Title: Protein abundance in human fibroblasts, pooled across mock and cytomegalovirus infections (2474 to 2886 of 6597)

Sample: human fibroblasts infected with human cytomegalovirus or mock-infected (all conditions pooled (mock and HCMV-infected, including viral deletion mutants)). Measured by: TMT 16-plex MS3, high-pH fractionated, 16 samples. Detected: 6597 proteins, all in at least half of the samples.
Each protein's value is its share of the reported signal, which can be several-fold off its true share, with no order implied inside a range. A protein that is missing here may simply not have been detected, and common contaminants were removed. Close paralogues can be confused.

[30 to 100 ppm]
AACS (Acetoacetyl-CoA synthetase) [Q86V21]; AASS (Alpha-aminoadipic semialdehyde synthase, mitochondrial) [Q9UDR5]; ABI1 (Abl interactor 1) [Q8IZP0]; ACADSB (Short/branched chain specific acyl-CoA dehydrogenase, mitochondrial) [P45954]; ACBD5 (Acyl-CoA-binding domain-containing protein 5) [Q5T8D3]; ACSS2 (Acetyl-coenzyme A synthetase, cytoplasmic) [Q9NR19]; ADAM9 (Disintegrin and metalloproteinase domain-containing protein 9) [Q13443]; ADPRS (ADP-ribosylhydrolase ARH3) [Q9NX46]; AFAP1 (Actin filament-associated protein 1) [Q8N556]; AGO2 (Protein argonaute-2) [Q9UKV8]; AHCYL1 (S-adenosylhomocysteine hydrolase-like protein 1) [O43865]; AIDA (Axin interactor, dorsalization-associated protein) [Q96BJ3]; AK3 (GTP:AMP phosphotransferase AK3, mitochondrial) [Q9UIJ7]; AKAP8L (A-kinase anchor protein 8-like) [Q9ULX6]; ALCAM (CD166 antigen) [Q13740]; ALDH1B1 (Aldehyde dehydrogenase X, mitochondrial) [P30837]; ALG2 (Alpha-1,3/1,6-mannosyltransferase ALG2) [Q9H553]; ANKMY2 (Ankyrin repeat and MYND domain-containing protein 2) [Q8IV38]; ANKRD28 (Serine/threonine-protein phosphatase 6 regulatory ankyrin repeat subunit A) [O15084]; ANXA3 (Annexin A3) [P12429]; AP3S1 (AP-3 complex subunit sigma-1) [Q92572]; APPL1 (DCC-interacting protein 13-alpha) [Q9UKG1]; ARF6 (ADP-ribosylation factor 6) [P62330]; ARFGAP2 (ADP-ribosylation factor GTPase-activating protein 2) [Q8N6H7]; ARGLU1 (Arginine and glutamate-rich protein 1) [Q9NWB6].
ARHGAP18 (Rho GTPase-activating protein 18) [Q8N392]; ARHGEF12 (Rho guanine nucleotide exchange factor 12) [Q9NZN5]; ARID1B (AT-rich interactive domain-containing protein 1B) [Q8NFD5]; ARID2 (AT-rich interactive domain-containing protein 2) [Q68CP9]; ARL6IP5 (PRA1 family protein 3) [O75915]; ARRB1 (Beta-arrestin-1) [P49407]; ASAP2 (Arf-GAP with SH3 domain, ANK repeat and PH domain-containing protein 2) [O43150]; ATAD2 (ATPase family AAA domain-containing protein 2) [Q6PL18]; ATG16L1 (Autophagy-related protein 16-1) [Q676U5]; ATG2B (Autophagy-related protein 2 homolog B) [Q96BY7]; ATOX1 (Copper transport protein ATOX1) [O00244]; ATRX (Transcriptional regulator ATRX) [P46100]; B3GLCT (Beta-1,3-glucosyltransferase) [Q6Y288]; BAIAP2 (BAR/IMD domain-containing adapter protein 2) [Q9UQB8]; BAIAP2L1 (BAR/IMD domain-containing adapter protein 2-like 1) [Q9UHR4]; BAX (Apoptosis regulator BAX) [Q07812]; BCL2L13 (Bcl-2-like protein 13) [Q9BXK5]; BPTF (Nucleosome-remodeling factor subunit BPTF) [Q12830]; BUD31 (Protein BUD31 homolog) [P41223]; C3 (Complement C3) [P01024]; CALCOCO1 (Calcium-binding and coiled-coil domain-containing protein 1) [Q9P1Z2]; CALCOCO2 (Calcium-binding and coiled-coil domain-containing protein 2) [Q13137]; CANT1 (Soluble calcium-activated nucleotidase 1) [Q8WVQ1]; CARHSP1 (Calcium-regulated heat-stable protein 1) [Q9Y2V2]; CBFB (Core-binding factor subunit beta) [Q13951].
CC2D1B (Coiled-coil and C2 domain-containing protein 1B) [Q5T0F9]; CCDC134 (Coiled-coil domain-containing protein 134) [Q9H6E4]; CCDC43 (Coiled-coil domain-containing protein 43) [Q96MW1]; CCDC88A (Girdin) [Q3V6T2]; CCN1 (CCN family member 1) [O00622]; CCS (Copper chaperone for superoxide dismutase) [O14618]; CD55 (Complement decay-accelerating factor) [P08174]; CD59 (CD59 glycoprotein) [P13987]; CDK13 (Cyclin-dependent kinase 13) [Q14004]; CDK9 (Cyclin-dependent kinase 9) [P50750]; CEP97 (Centrosomal protein of 97 kDa) [Q8IW35]; CHID1 (Chitinase domain-containing protein 1) [Q9BWS9]; CHMP1A (Charged multivesicular body protein 1a) [Q9HD42]; CHMP4A (Charged multivesicular body protein 4a) [Q9BY43]; CHMP5 (Charged multivesicular body protein 5) [Q9NZZ3]; CHTOP (Chromatin target of PRMT1 protein) [Q9Y3Y2]; CIAO1 (Probable cytosolic iron-sulfur protein assembly protein CIAO1) [O76071]; CISD2 (CDGSH iron-sulfur domain-containing protein 2) [Q8N5K1]; CLPB (Mitochondrial disaggregase) [Q9H078]; CLPTM1L (Lipid scramblase CLPTM1L) [Q96KA5]; CMTR1 (Cap-specific mRNA (nucleoside-2'-O-)-methyltransferase 1) [Q8N1G2]; CNPY3 (Protein canopy homolog 3) [Q9BT09]; COA7 (Cytochrome c oxidase assembly factor 7) [Q96BR5]; COG6 (Conserved oligomeric Golgi complex subunit 6) [Q9Y2V7]; COL12A1 (Collagen alpha-1(XII) chain) [Q99715].
COL5A1 (Collagen alpha-1(V) chain) [P20908]; COMMD3 (COMM domain-containing protein 3) [Q9UBI1]; COMMD4 (COMM domain-containing protein 4) [Q9H0A8]; COMMD9 (COMM domain-containing protein 9) [Q9P000]; COPS7B (COP9 signalosome complex subunit 7b) [Q9H9Q2]; COPZ1 (Coatomer subunit zeta-1) [P61923]; COX6C (Cytochrome c oxidase subunit 6C) [P09669]; CRELD2 (Protein disulfide isomerase CRELD2) [Q6UXH1]; CRYZL1 (Quinone oxidoreductase-like protein 1) [O95825]; CSTF1 (Cleavage stimulation factor subunit 1) [Q05048]; CTSL (Procathepsin L) [P07711]; CWC15 (Spliceosome-associated protein CWC15 homolog) [Q9P013]; CYRIB (CYFIP-related Rac1 interactor B) [Q9NUQ9]; DAPK3 (Death-associated protein kinase 3) [O43293]; DCAF7 (DDB1- and CUL4-associated factor 7) [P61962]; DCP1A (mRNA-decapping enzyme 1A) [Q9NPI6]; DCTD (Deoxycytidylate deaminase) [P32321]; DDR2 (Discoidin domain-containing receptor 2) [Q16832]; DDRGK1 (DDRGK domain-containing protein 1) [Q96HY6]; DDX54 (ATP-dependent RNA helicase DDX54) [Q8TDD1]; DENND10 (DENN domain-containing protein 10) [Q8TCE6]; DHCR24 (Delta(24)-sterol reductase) [Q15392]; DHX36 (ATP-dependent DNA/RNA helicase DHX36) [Q9H2U1]; DIABLO (Diablo IAP-binding mitochondrial protein) [Q9NR28]; DLG1 (Disks large homolog 1) [Q12959].
DLG5 (Disks large homolog 5) [Q8TDM6]; DNAJC1 (DnaJ homolog subfamily C member 1) [Q96KC8]; DNM1 (Dynamin-1) [Q05193]; DNMBP (Dynamin-binding protein) [Q6XZF7]; DNTTIP2 (Deoxynucleotidyltransferase terminal-interacting protein 2) [Q5QJE6]; DOCK6 (Dedicator of cytokinesis protein 6) [Q96HP0]; DSP (Desmoplakin) [P15924]; DYNLT1 (Dynein light chain Tctex-type 1) [P63172]; EDRF1 (Erythroid differentiation-related factor 1) [Q3B7T1]; EHHADH (Peroxisomal bifunctional enzyme) [Q08426]; EIF2AK4 (eIF-2-alpha kinase GCN2) [Q9P2K8]; EIF4E2 (Eukaryotic translation initiation factor 4E type 2) [O60573]; ENOPH1 (Enolase-phosphatase E1) [Q9UHY7]; ENPP1 (Ectonucleotide pyrophosphatase/phosphodiesterase family member 1) [P22413]; EPG5 (Ectopic P granules protein 5 homolog) [Q9HCE0]; EPHA2 (Ephrin type-A receptor 2) [P29317]; EPN1 (Epsin-1) [Q9Y6I3]; EPN2 (Epsin-2) [O95208]; EPS8 (Epidermal growth factor receptor kinase substrate 8) [Q12929]; ERGIC3 (Endoplasmic reticulum-Golgi intermediate compartment protein 3) [Q9Y282]; EXOSC7 (Exosome complex component RRP42) [Q15024]; FADS2 (Acyl-CoA 6-desaturase) [O95864]; FAHD2B (Oxaloacetate tautomerase FAHD2B, mitochondrial) [Q6P2I3]; FAM136A (Protein FAM136A) [Q96C01]; FAM3C (Protein FAM3C) [Q92520].
FGD4 (FYVE, RhoGEF and PH domain-containing protein 4) [Q96M96]; FKBP11 (Peptidyl-prolyl cis-trans isomerase FKBP11) [Q9NYL4]; FMNL2 (Formin-like protein 2) [Q96PY5]; FMR1 (Fragile X messenger ribonucleoprotein 1) [Q06787]; FNTA (Protein farnesyltransferase/geranylgeranyltransferase type-1 subunit alpha) [P49354]; FYTTD1 (UAP56-interacting factor) [Q96QD9]; GABARAPL1 (Gamma-aminobutyric acid receptor-associated protein-like 1) [Q9H0R8]; GALK2 (N-acetylgalactosamine kinase) [Q01415]; GALM (Galactose mutarotase) [Q96C23]; GATAD2B (Transcriptional repressor p66-beta) [Q8WXI9]; GBP3 (Guanylate-binding protein 3) [Q9H0R5]; GCLC (Glutamate--cysteine ligase catalytic subunit) [P48506]; GGA1 (ADP-ribosylation factor-binding protein GGA1) [Q9UJY5]; gH (Envelope glycoprotein H) [Q6SW67] from Human cytomegalovirus; GID8 (Glucose-induced degradation protein 8 homolog) [Q9NWU2]; GLMN (Glomulin) [Q92990]; GLRX (Glutaredoxin-1) [P35754]; GLRX5 (Glutaredoxin-related protein 5, mitochondrial) [Q86SX6]; GNG12 (Guanine nucleotide-binding protein G(I)/G(S)/G(O) subunit gamma-12) [Q9UBI6]; GOLIM4 (Golgi integral membrane protein 4) [O00461]; GOLPH3 (Golgi phosphoprotein 3) [Q9H4A6]; GOSR2 (Golgi SNAP receptor complex member 2) [O14653]; GPNMB (Transmembrane glycoprotein NMB) [Q14956]; GPSM1 (G-protein-signaling modulator 1) [Q86YR5]; GSPT2 (Eukaryotic peptide chain release factor GTP-binding subunit ERF3B) [Q8IYD1].
GTF2E1 (General transcription factor IIE subunit 1) [P29083]; GTF2H1 (General transcription factor IIH subunit 1) [P32780]; GTF3C5 (General transcription factor 3C polypeptide 5) [Q9Y5Q8]; H1-10 (Histone H1.10) [Q92522]; HCCS (Holocytochrome c-type synthase) [P53701]; HEATR5A (HEAT repeat-containing protein 5A) [Q86XA9]; HEBP2 (Heme-binding protein 2) [Q9Y5Z4]; HERC1 (Probable E3 ubiquitin-protein ligase HERC1) [Q15751]; HINT2 (Adenosine 5'-monophosphoramidase HINT2) [Q9BX68]; HLA-A (HLA class I histocompatibility antigen, A alpha chain) [P04439]; HM13 (Signal peptide peptidase) [Q8TCT9]; HOMER3 (Homer protein homolog 3) [Q9NSC5]; HPCA (Neuron-specific calcium-binding protein hippocalcin) [P84074]; HPF1 (Histone PARylation factor 1) [Q9NWY4]; HRAS (GTPase HRas) [P01112]; IFRD1 (Interferon-related developmental regulator 1) [O00458]; IGFBP7 (Insulin-like growth factor-binding protein 7) [Q16270]; IKBKG (NF-kappa-B essential modulator) [Q9Y6K9]; INTS6 (Integrator complex subunit 6) [Q9UL03]; INTS7 (Integrator complex subunit 7) [Q9NVH2]; IREB2 (Iron-responsive element-binding protein 2) [P48200]; ISCU (Iron-sulfur cluster assembly enzyme ISCU) [Q9H1K1]; ISOC1 (Isochorismatase domain-containing protein 1) [Q96CN7]; ITGA3 (Integrin alpha-3) [P26006]; ITGB5 (Integrin beta-5) [P18084].
JMJD6 (Bifunctional arginine demethylase and lysyl-hydroxylase JMJD6) [Q6NYC1]; JUP (Junction plakoglobin) [P14923]; KDM2A (Lysine-specific demethylase 2A) [Q9Y2K7]; KDM3B (Lysine-specific demethylase 3B) [Q7LBC6]; KDSR (3-ketodihydrosphingosine reductase) [Q06136]; KIN (DNA/RNA-binding protein KIN17) [O60870]; KLC2 (Kinesin light chain 2) [Q9H0B6]; KNOP1 (Lysine-rich nucleolar protein 1) [Q1ED39]; KNTC1 (Kinetochore-associated protein 1) [P50748]; KYAT3 (Kynurenine--oxoglutarate transaminase 3) [Q6YP21]; L1CAM (Neural cell adhesion molecule L1) [P32004]; L3MBTL3 (Lethal(3)malignant brain tumor-like protein 3) [Q96JM7]; LANCL1 (Glutathione S-transferase LANCL1) [O43813]; LANCL2 (LanC-like protein 2) [Q9NS86]; LARP4 (La-related protein 4) [Q71RC2]; LDLR (Low-density lipoprotein receptor) [P01130]; LEMD2 (LEM domain-containing protein 2) [Q8NC56]; LIG1 (DNA ligase 1) [P18858]; LIN7C (Protein lin-7 homolog C) [Q9NUP9]; LNPK (Endoplasmic reticulum junction formation protein lunapark) [Q9C0E8]; LRCH3 (DISP complex protein LRCH3) [Q96II8]; LSM12 (Protein LSM12) [Q3MHD2]; LSM7 (U6 snRNA-associated Sm-like protein LSm7) [Q9UK45]; LTV1 (Protein LTV1 homolog) [Q96GA3]; MAD1L1 (Mitotic spindle assembly checkpoint protein MAD1) [Q9Y6D9].
MAPK14 (Mitogen-activated protein kinase 14) [Q16539]; MAPKAPK2 (MAP kinase-activated protein kinase 2) [P49137]; MCCC2 (Methylcrotonoyl-CoA carboxylase beta chain, mitochondrial) [Q9HCC0]; MCM3AP (Germinal-center associated nuclear protein) [O60318]; MCU (Calcium uniporter protein, mitochondrial) [Q8NE86]; MED16 (Mediator of RNA polymerase II transcription subunit 16) [Q9Y2X0]; MFN1 (Mitofusin-1) [Q8IWA4]; MICU1 (Calcium uptake protein 1, mitochondrial) [Q9BPX6]; MMAB (Corrinoid adenosyltransferase MMAB) [Q96EY8]; MOSPD2 (Motile sperm domain-containing protein 2) [Q8NHP6]; MOV10 (Helicase MOV-10) [Q9HCE1]; MOXD1 (DBH-like monooxygenase protein 1) [Q6UVY6]; MRM3 (rRNA methyltransferase 3, mitochondrial) [Q9HC36]; MRPL15 (Large ribosomal subunit protein uL15m) [Q9P015]; MRPL24 (Large ribosomal subunit protein uL24m) [Q96A35]; MRPL58 (Large ribosomal subunit protein mL62) [Q14197]; MRPS25 (Small ribosomal subunit protein mS25) [P82663]; MSI2 (RNA-binding protein Musashi homolog 2) [Q96DH6]; MTA1 (Metastasis-associated protein MTA1) [Q13330]; MTR (Methionine synthase) [Q99707]; MX1 (Interferon-induced GTP-binding protein Mx1) [P20591]; NAA35 (N-alpha-acetyltransferase 35, NatC auxiliary subunit) [Q5VZE5]; NAXD (ATP-dependent (S)-NAD(P)H-hydrate dehydratase) [Q8IW45]; NCAPG (Condensin complex subunit 3) [Q9BPX3]; NDUFA9 (NADH dehydrogenase [ubiquinone] 1 alpha subcomplex subunit 9, mitochondrial) [Q16795].
NDUFS2 (NADH dehydrogenase [ubiquinone] iron-sulfur protein 2, mitochondrial) [O75306]; NECAP2 (Adaptin ear-binding coat-associated protein 2) [Q9NVZ3]; NELFA (Negative elongation factor A) [Q9H3P2]; NELFE (Negative elongation factor E) [P18615]; NF2 (Merlin) [P35240]; NFAT5 (Nuclear factor of activated T-cells 5) [O94916]; NFKB2 (Nuclear factor NF-kappa-B p100 subunit) [Q00653]; NHERF1 (Na(+)/H(+) exchange regulatory cofactor NHE-RF1) [O14745]; NHP2 (H/ACA ribonucleoprotein complex subunit 2) [Q9NX24]; NIP7 (60S ribosome subunit biogenesis protein NIP7 homolog) [Q9Y221]; NIPSNAP1 (Protein NipSnap homolog 1) [Q9BPW8]; NIPSNAP3A (Protein NipSnap homolog 3A) [Q9UFN0]; NMD3 (60S ribosomal export protein NMD3) [Q96D46]; NOL8 (Nucleolar protein 8) [Q76FK4]; NOM1 (Nucleolar MIF4G domain-containing protein 1) [Q5C9Z4]; NOSIP (Nitric oxide synthase-interacting protein) [Q9Y314]; NSA2 (Ribosome biogenesis protein NSA2 homolog) [O95478]; NSUN5 (28S rRNA (cytosine-C(5))-methyltransferase) [Q96P11]; NT5C2 (Cytosolic purine 5'-nucleotidase) [P49902]; NT5DC3 (5'-nucleotidase domain-containing protein 3) [Q86UY8]; NUBP2 (Cytosolic Fe-S cluster assembly factor NUBP2) [Q9Y5Y2]; NUP37 (Nucleoporin Nup37) [Q8NFH4]; NUP62 (Nuclear pore glycoprotein p62) [P37198]; OGA (Protein O-GlcNAcase) [O60502]; ORC2 (Origin recognition complex subunit 2) [Q13416].
OXA1L (Mitochondrial inner membrane protein OXA1L) [Q15070]; OXR1 (Oxidation resistance protein 1) [Q8N573]; PACSIN3 (Protein kinase C and casein kinase substrate in neurons protein 3) [Q9UKS6]; PARN (Poly(A)-specific ribonuclease PARN) [O95453]; PAWR (PRKC apoptosis WT1 regulator protein) [Q96IZ0]; PAXBP1 (PAX3- and PAX7-binding protein 1) [Q9Y5B6]; PBK (Lymphokine-activated killer T-cell-originated protein kinase) [Q96KB5]; PBXIP1 (Pre-B-cell leukemia transcription factor-interacting protein 1) [Q96AQ6]; PCBP4 (Poly(rC)-binding protein 4) [P57723]; PCF11 (Pre-mRNA cleavage complex 2 protein Pcf11) [O94913]; PDCD10 (Programmed cell death protein 10) [Q9BUL8]; PDE12 (2',5'-phosphodiesterase 12) [Q6L8Q7]; PDE4DIP (Myomegalin) [Q5VU43]; PELO (Protein pelota homolog) [Q9BRX2]; PHF14 (PHD finger protein 14) [O94880]; PHF6 (PHD finger protein 6) [Q8IWS0]; PHPT1 (14 kDa phosphohistidine phosphatase) [Q9NRX4]; PIK3C3 (Phosphatidylinositol 3-kinase catalytic subunit type 3) [Q8NEB9]; PIK3R4 (Phosphoinositide 3-kinase regulatory subunit 4) [Q99570]; PIKFYVE (1-phosphatidylinositol 3-phosphate 5-kinase) [Q9Y2I7]; PIP4K2B (Phosphatidylinositol 5-phosphate 4-kinase type-2 beta) [P78356]; PITHD1 (PITH domain-containing protein 1) [Q9GZP4]; PLCD1 (1-phosphatidylinositol 4,5-bisphosphate phosphodiesterase delta-1) [P51178]; PLRG1 (Pleiotropic regulator 1) [O43660]; PNPO (Pyridoxine-5'-phosphate oxidase) [Q9NVS9].
POFUT2 (GDP-fucose protein O-fucosyltransferase 2) [Q9Y2G5]; POGLUT1 (Protein O-glucosyltransferase 1) [Q8NBL1]; POGZ (Pogo transposable element with ZNF domain) [Q7Z3K3]; POLD1 (DNA polymerase delta catalytic subunit) [P28340]; POLR2J (DNA-directed RNA polymerase II subunit RPB11-a) [P52435]; POM121 (Nuclear envelope pore membrane protein POM 121) [Q96HA1]; PPAN (Suppressor of SWI4 1 homolog) [Q9NQ55]; PPIC (Peptidyl-prolyl cis-trans isomerase C) [P45877]; PPM1F (Protein phosphatase 1F) [P49593]; PPP1R2 (Protein phosphatase inhibitor 2) [P41236]; PPP1R8 (Nuclear inhibitor of protein phosphatase 1) [Q12972]; PRKAG1 (5'-AMP-activated protein kinase subunit gamma-1) [P54619]; PRKAR2B (cAMP-dependent protein kinase type II-beta regulatory subunit) [P31323]; PRPF38B (Pre-mRNA-splicing factor 38B) [Q5VTL8]; PUS1 (Pseudouridylate synthase 1 homolog) [Q9Y606]; PUS7 (Pseudouridylate synthase 7 homolog) [Q96PZ0]; PWP1 (Periodic tryptophan protein 1 homolog) [Q13610]; PWP2 (Periodic tryptophan protein 2 homolog) [Q15269]; PXDN (Peroxidasin homolog) [Q92626]; PYM1 (Partner of Y14 and mago) [Q9BRP8]; RAB11FIP1 (Rab11 family-interacting protein 1) [Q6WKZ4]; RAB35 (Ras-related protein Rab-35) [Q15286]; RAB5A (Ras-related protein Rab-5A) [P20339]; RALA (Ras-related protein Ral-A) [P11233]; RANBP6 (Ran-binding protein 6) [O60518].
RB1CC1 (RB1-inducible coiled-coil protein 1) [Q8TDY2]; RBM22 (Pre-mRNA-splicing factor RBM22) [Q9NW64]; RBM34 (RNA-binding protein 34) [P42696]; RELCH (RAB11-binding protein RELCH) [Q9P260]; RER1 (Protein RER1) [O15258]; REXO4 (RNA exonuclease 4) [Q9GZR2]; RFC1 (Replication factor C subunit 1) [P35251]; RFC5 (Replication factor C subunit 5) [P40937]; RHEB (GTP-binding protein Rheb) [Q15382]; RINT1 (RAD50-interacting protein 1) [Q6NUQ1]; RMC1 (Regulator of MON1-CCZ1 complex) [Q96DM3]; RNASEH2A (Ribonuclease H2 subunit A) [O75792]; RPF2 (Ribosome production factor 2 homolog) [Q9H7B2]; RPRD1A (Regulation of nuclear pre-mRNA domain-containing protein 1A) [Q96P16]; RRP9 (U3 small nucleolar RNA-interacting protein 2) [O43818]; RTF2 (Replication termination factor 2) [Q9BY42]; RTN3 (Reticulon-3) [O95197]; S100A16 (Protein S100-A16) [Q96FQ6]; SACS (Sacsin) [Q9NZJ4]; SAMHD1 (Deoxynucleoside triphosphate triphosphohydrolase SAMHD1) [Q9Y3Z3]; SARS2 (Serine--tRNA ligase, mitochondrial) [Q9NP81]; SBNO1 (Protein strawberry notch homolog 1) [A3KN83]; SCAF11 (Protein SCAF11) [Q99590]; SCCPDH (Saccharopine dehydrogenase-like oxidoreductase) [Q8NBX0]; SDF4 (45 kDa calcium-binding protein) [Q9BRK5].
SEPTIN5 (Septin-5) [Q99719]; SERPINE2 (Glia-derived nexin) [P07093]; SF3B4 (Splicing factor 3B subunit 4) [Q15427]; SFRP1 (Secreted frizzled-related protein 1) [Q8N474]; SH2D4A (SH2 domain-containing protein 4A) [Q9H788]; SIL1 (Nucleotide exchange factor SIL1) [Q9H173]; SLC1A5 (Neutral amino acid transporter B(0)) [Q15758]; SLC25A11 (Mitochondrial 2-oxoglutarate/malate carrier protein) [Q02978]; SLC25A22 (Mitochondrial glutamate carrier 1) [Q9H936]; SMAD2 (Mothers against decapentaplegic homolog 2) [Q15796]; SMAP (Small acidic protein) [O00193]; SMARCB1 (SWI/SNF-related matrix-associated actin-dependent regulator of chromatin subfamily B member 1) [Q12824]; SMU1 (WD40 repeat-containing protein SMU1) [Q2TAY7]; SNAP23 (Synaptosomal-associated protein 23) [O00161]; SNRNP40 (U5 small nuclear ribonucleoprotein 40 kDa protein) [Q96DI7]; SNRPB2 (U2 small nuclear ribonucleoprotein B'') [P08579]; SNRPF (Small nuclear ribonucleoprotein F) [P62306]; SNRPG (Small nuclear ribonucleoprotein G) [P62308]; SORBS3 (Vinexin) [O60504]; SPCS3 (Signal peptidase complex subunit 3) [P61009]; SPECC1 (Cytospin-B) [Q5M775]; SPEN (Msx2-interacting protein) [Q96T58]; SPRYD7 (SPRY domain-containing protein 7) [Q5W111]; SREK1 (Splicing regulatory glutamine/lysine-rich protein 1) [Q8WXA9]; SRFBP1 (Serum response factor-binding protein 1) [Q8NEF9].
SRSF10 (Serine/arginine-rich splicing factor 10) [O75494]; STAG1 (Cohesin subunit SA-1) [Q8WVM7]; STK38 (Serine/threonine-protein kinase 38) [Q15208]; STOM (Stomatin) [P27105]; STX12 (Syntaxin-12) [Q86Y82]; STX5 (Syntaxin-5) [Q13190]; STX7 (Syntaxin-7) [O15400]; STXBP5 (Syntaxin-binding protein 5) [Q5T5C0]; SUGP1 (SURP and G-patch domain-containing protein 1) [Q8IWZ8]; SUMO1 (Small ubiquitin-related modifier 1) [P63165]; SYNRG (Synergin gamma) [Q9UMZ2]; TAOK3 (Serine/threonine-protein kinase TAO3) [Q9H2K8]; TBC1D10B (TBC1 domain family member 10B) [Q4KMP7]; TBC1D2 (TBC1 domain family member 2A) [Q9BYX2]; TBC1D5 (TBC1 domain family member 5) [Q92609]; TBK1 (Serine/threonine-protein kinase TBK1) [Q9UHD2]; TCEAL3 (Transcription elongation factor A protein-like 3) [Q969E4]; TERF2 (Telomeric repeat-binding factor 2) [Q15554]; TES (Testin) [Q9UGI8]; TEX10 (Testis-expressed protein 10) [Q9NXF1]; TEX2 (Testis-expressed protein 2) [Q8IWB9]; TFB2M (Dimethyladenosine transferase 2, mitochondrial) [Q9H5Q4]; TFIP11 (Tuftelin-interacting protein 11) [Q9UBB9]; THYN1 (Thymocyte nuclear protein 1) [Q9P016]; TMEM87A (Transmembrane protein 87A) [Q8NBN3].
TOMM22 (Mitochondrial import receptor subunit TOM22 homolog) [Q9NS69]; TOR1B (Torsin-1B) [O14657]; TP53BP2 (Apoptosis-stimulating of p53 protein 2) [Q13625]; TPP1 (Tripeptidyl-peptidase 1) [O14773]; TRIM32 (E3 ubiquitin-protein ligase TRIM32) [Q13049]; TRIM47 (E3 ubiquitin-protein ligase TRIM47) [Q96LD4]; TRMT1 (tRNA (guanine(26)-N(2))-dimethyltransferase) [Q9NXH9]; TRNT1 (CCA tRNA nucleotidyltransferase 1, mitochondrial) [Q96Q11]; TRPV2 (Transient receptor potential cation channel subfamily V member 2) [Q9Y5S1]; TSNAX (Translin-associated protein X) [Q99598]; TUT7 (Terminal uridylyltransferase 7) [Q5VYS8]; UBAP2 (Ubiquitin-associated protein 2) [Q5T6F2]; UBE2Z (Ubiquitin-conjugating enzyme E2 Z) [Q9H832]; UBLCP1 (Ubiquitin-like domain-containing CTD phosphatase 1) [Q8WVY7]; UFC1 (Ubiquitin-fold modifier-conjugating enzyme 1) [Q9Y3C8]; UL104 (Portal protein) [F5HBR4] from Human cytomegalovirus; UL99 (Cytoplasmic envelopment protein 3) [F5HI87] from Human cytomegalovirus; US23 (Protein US23) [F5HAZ3] from Human cytomegalovirus; USP34 (Ubiquitin carboxyl-terminal hydrolase 34) [Q70CQ2]; UTP15 (U3 small nucleolar RNA-associated protein 15 homolog) [Q8TED0]; VAMP2 (Vesicle-associated membrane protein 2) [P63027]; VAV2 (Guanine nucleotide exchange factor VAV2) [P52735]; VIRMA (Protein virilizer homolog) [Q69YN4]; VPS50 (Syndetin) [Q96JG6]; VPS8 (Vacuolar protein sorting-associated protein 8 homolog) [Q8N3P4].
VRK2 (Serine/threonine-protein kinase VRK2) [Q86Y07]; WBP2 (WW domain-binding protein 2) [Q969T9]; WDFY1 (WD repeat and FYVE domain-containing protein 1) [Q8IWB7]; WDR18 (WD repeat-containing protein 18) [Q9BV38]; XAB2 (Pre-mRNA-splicing factor SYF1) [Q9HCS7]; XPO4 (Exportin-4) [Q9C0E2]; XRCC1 (DNA repair protein XRCC1) [P18887]; YES1 (Tyrosine-protein kinase Yes) [P07947]; YIPF5 (Protein YIPF5) [Q969M3]; YTHDC2 (3'-5' RNA helicase YTHDC2) [Q9H6S0]; ZC3H7B (Zinc finger CCCH domain-containing protein 7B) [Q9UGR2]; ZMYM2 (Zinc finger MYM-type protein 2) [Q9UBW7]; ZSWIM8 (Zinc finger SWIM domain-containing protein 8) [A7E2V4].